# Mus musculus Nectin1 – Nectin-1

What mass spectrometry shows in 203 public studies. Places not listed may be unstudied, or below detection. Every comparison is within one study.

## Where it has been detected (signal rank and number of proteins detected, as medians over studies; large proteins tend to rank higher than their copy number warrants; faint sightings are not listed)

- cerebrospinal fluid — #810 of 1900 (4 studies, 630 to 1100)
- neural retina — #1500 of 6200 (2 studies, 1300 to 1700)
- retina — #1400 of 4500 (12 studies, middle half 1100 to 1600)
- cultured hippocampal neurons — #1400 of 4400 (1 study)
- cortical thymic epithelial cells — #1200 of 2900 (1 study)
- blood plasma — #1000 of 1700 (2 studies, 630 to 1400)
- hippocampal neurons — #2100 of 7300 (2 studies, 2000 to 2200)
- mixed forebrain culture — #1400 of 3300 (1 study)
- cortical neurons — #1900 of 6000 (5 studies, 840 to 2800)
- frontal cortex — #1700 of 4200 (1 study)
- bronchoalveolar lavage fluid — #1100 of 1900 (2 studies, 720 to 1500)
- cerebellum — #2000 of 5700 (6 studies, 1600 to 2800)
- cortex — #1900 of 5400 (2 studies, 1800 to 2100)
- thalamus — #2500 of 8800 (1 study)
- hippocampus — #1900 of 4500 (32 studies, middle half 1700 to 2300)
- brain — #2100 of 5400 (37 studies, middle half 1500 to 2600)
- cerebral cortex — #2200 of 5600 (12 studies, middle half 1800 to 2500)
- corpus callosum — #2200 of 5100 (2 studies, 2000 to 2500)
- podocytes — #2700 of 7400 (1 study)
- ovary — #2800 of 7900 (1 study)
- hypothalamus — #2500 of 6300 (5 studies, 1700 to 2800)
- kidney — #2600 of 6700 (7 studies, 830 to 4600)
- cortico-hippocampal neurons — #2000 of 3800 (1 study)
- primary neurons — #3200 of 9200 (1 study)
- striatum — #2500 of 5700 (5 studies, 2300 to 3100)
- prefrontal cortex — #2600 of 5600 (4 studies, 2300 to 2700)
- nucleus accumbens — #2700 of 5400 (1 study)
- brainstem — #2600 of 5000 (2 studies, 2000 to 3300)
- paw skin — #3200 of 6900 (2 studies, 2400 to 3900)
- spinal cord — #2900 of 5300 (2 studies, 2100 to 3600)
- hepatocytes — #3100 of 5900 (2 studies, 1500 to 4700)
- thymus — #3700 of 7900 (2 studies, 2900 to 4500)
- NIH-3T3 cells — #3400 of 5800 (2 studies, 3300 to 3500)
- spinal cord stem cell cultures — #4100 of 7700 (1 study)
- liver — #3700 of 6000 (25 studies, middle half 3200 to 4300)
- fibroblasts — #4300 of 7900 (1 study)
- embryonic fibroblasts — #4300 of 7300 (4 studies, 3900 to 5400)
- jejunum — #4400 of 7600 (2 studies, 3200 to 5500)
- large intestine — #4300 of 7300 (1 study)
- pancreatic islets — #4700 of 8500 (2 studies, 3600 to 5900)
- lung — #4700 of 7900 (5 studies, 3800 to 5200)
- subcutaneous white adipose tissue — #4100 of 6100 (1 study)
- intestine — #5000 of 7800 (2 studies, 4600 to 5400)
- stomach — #5000 of 7700 (2 studies, 4400 to 5600)
- somites — #5300 of 7800 (1 study)
- colon epithelial cells — #5300 of 7700 (1 study)

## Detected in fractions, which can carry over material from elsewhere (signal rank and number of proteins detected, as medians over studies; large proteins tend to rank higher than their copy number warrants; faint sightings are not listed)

- embryonic stem cells, cell surface — #150 of 1000 (1 study)
- cerebral cortex, synaptoneurosomes — #930 of 8600 (1 study)
- cortical neuron neurites, neurites — #890 of 4500 (1 study)
- retina, membranes — #1100 of 4200 (1 study)
- brain, membranes — #1200 of 4300 (2 studies)
- cortical neuron soma, soma — #1400 of 5800 (1 study)
- hippocampus, synaptosomes — #1500 of 6600 (2 studies, 1400 to 1700)
- cerebral cortex, synaptosomes — #1800 of 8100 (1 study)
- striatum, synaptosomes — #2100 of 7800 (1 study)

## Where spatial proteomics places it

- plasma membrane — liver

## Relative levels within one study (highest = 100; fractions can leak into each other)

- brain 100, liver 33, kidney 29
- brain 100, kidney 69, liver 57, stomach 28, down to gonadal adipose tissue 13
- dorsal spinal cord 100, paw skin 82, dorsal root ganglion 25, sciatic nerve 20
- fractions of 4T1 cells: motile vesicles 100, blebbisomes 61, small extracellular vesicles 56, 2800 g pellet 29, down to large extracellular vesicles 20

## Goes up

- secreted proteins in concentrated culture supernatant of mouse 9091 pancreatic cancer cells; trametinib plus nintedanib (3 days) vs untreated: quantified only in 9091 day 3 (n=3)
- secreted proteins in concentrated culture supernatant of mouse 9091 pancreatic cancer cells; trametinib plus nintedanib (7 days) vs untreated: quantified only in 9091 day 7 (n=3)
- B cells purified from lymph nodes of adult C57BL/6 mice; anti-CD40 (40 h) vs naive: 3.2× (n=3)
- B cells purified from lymph nodes of adult C57BL/6 mice; anti-IgM (40 h) vs naive: 4.1× (n=3)
- B cells purified from lymph nodes of adult C57BL/6 mice; anti-IgM + anti-CD40 (40 h) vs naive: 5.2× (n=3)
- B cells purified from lymph nodes of adult C57BL/6 mice; anti-IgM + anti-CD40 + IL-4 (40 h) vs naive: 7× (n=3)
- B cells purified from lymph nodes of adult C57BL/6 mice; anti-IgM + IL-4 (40 h) vs naive: 4.5× (n=3)
- mouse embryonic fibroblasts and early iPSC colonies during reprogramming with Yamanaka factors; day 3 vs day 0 of reprogramming, wild-type: 1.7× (n=3)
- intestinal epithelial cells isolated from the colon of mice; wild-type Citrobacter rodentium infection vs uninfected: 1.4× (n=2)
- kidney of C57BL/6J mice; 4 weeks vs 1 week of age: 1.6× (n=10)
- cultured primary mouse mast cells; IL-4 vs untreated: 1.5× (n=4)
- cultured primary mouse mast cells; IgE and IL-4 vs untreated: 1.9× (n=4)
- polysome fraction from neocortex of CD-1 mice; E17 vs E15.5: 1.6× (n=3)
- oocytes isolated from mouse ovaries; postnatal day 15 vs day 10: quantified only in P15 (n=6)
- pancreas of mice; cerulein-induced acute pancreatitis vs sham: 1.8× (n=6)
- serum-free conditioned medium of mouse RAW264.7 macrophage cells; DMXAA (4 h) vs DMSO: 3× (n=3)

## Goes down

- CD19+ B cells sorted from lymph nodes of adult C57BL/6 mice; LPS and IL-4 (24 h) vs naive: 2.2× (n=3)
- splenic CD23+ B cells from mice, purified and stimulated in vitro; TLR9 ligand added vs none, in wild-type B cells stimulated with anti-IgM and anti-CD40: 2.9× (n=4)
- splenic CD23+ B cells from mice, purified and stimulated in vitro; TLR9 ligand added vs none, in Rock1 knockout B cells stimulated with anti-IgM and anti-CD40: 2.9× (n=4)
- cranial motor neurons induced from mouse embryonic stem cells; cyclopiazonic acid (36 h) vs untreated: 1.4× (n=2)
- immortalised bone marrow-derived macrophages (iBMDM) from mice, control sgRNA; LPS (12 h) vs untreated: 2× (n=4)
- liver of mice; liver-specific Lonp1 knockout vs wild type: 1.8× (n=3)
- cultured primary mouse mast cells; IgE and IL-33 vs untreated: 2.9× (n=4)
- cultured primary mouse mast cells; IL-4 and IL-33 vs untreated: 1.6× (n=4)
- cultured primary mouse mast cells; IgE, IL-4 and IL-33 vs untreated: 1.7× (n=4)
- MutuDC dendritic cell line from mouse; CpG vs mock: 2.6× (n=3)
- primary hepatocytes isolated from liver of adult male C57BL/6NTac mice and 2D-cultured vs liver of adult male C57BL/6NTac mice; 24 h 2D culture of primary hepatocytes vs whole liver: 2.6× (n=8)
- phagosomes isolated from RAW264.7 mouse macrophages; IFN-γ activation vs resting: 5.5× (n=3)
- right ventricle of mice; Pkp2 conditional knockout vs control: 1.5× (n=5)

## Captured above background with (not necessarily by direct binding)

- biotin-phenol proximity-labeled streptavidin pull-downs from AAV-infected primary mouse cortical neurons; APEX2-CDK3 proximity labeling vs control AAV: 5× (n=3)
- primary hippocampal neurons from wild-type neonatal mice cultured to DIV12, biotinylated by antibody-guided proximity labeling; anti-IgLON5 antibody-induced IgLON5 cluster proximity labeling vs control IgG labeling: 11× (n=4)
- streptavidin pull-downs of APEX2-biotinylated proteins from the striatum of adult mice with Anxa1-Cre-targeted dopamine axons; Anxa1-Cre APEX2 pull-down vs Cre-negative control, Lrrk2 G2019S vehicle: quantified only in G2019S vehicle (n=3)

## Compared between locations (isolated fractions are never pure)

- extracellular vesicles from mouse 4T1 breast cancer cells; MoVes vs small EVs: 1.9× higher (n=3)
- extracellular vesicles from mouse 4T1 breast cancer cells; MoVes vs large EVs: 4× higher (n=3)
- Mus musculus; isolated brain endothelial cells vs full brain tissue: 140× lower (n=4)
- Mus musculus; dorsal spinal cord vs dorsal root ganglia: 4.1× higher (n=6)
- Mus musculus; kidney vs brain: 3.1× lower (n=2)
- Mus musculus; kidney vs brain: 3.5× lower (n=2)
- Mus musculus nuclear extract; kidney vs liver, ZT4: 1.9× higher (n=3)
- Mus musculus; liver vs brain: 2.1× lower (n=2)
- Mus musculus; liver vs brain: 3× lower (n=2)

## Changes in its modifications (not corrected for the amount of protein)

- S389 phosphorylation (Q9JKF6): hippocampus of 4-week-old mice; TrkC D240A;D242A knock-in vs wild type: 1.3× lower (n=4)
- S433 phosphorylation (Q9JKF6): cortex of 4-6 week-old mice; TrkC D240A;D242A knock-in vs wild type: 1.7× lower (n=4)
- S434 phosphorylation (Q9JKF6): mouse 3T3-L1 adipocytes differentiated in culture; insulin (100 nM, 10 min) vs no insulin, in dexamethasone-treated cells: 3× lower (n=4)
- S434 phosphorylation (Q9JKF6): liver of mice; long-acting glucagon analogue vs vehicle, chow diet: 1.7× higher (n=4)
- Y466 phosphotyrosine (Q9JKF6): mouse NMuMG mammary epithelial cells stably expressing the indicated construct; Fgfr2 lacking exon 18 vs full-length Fgfr2: 1.9× higher (n=3)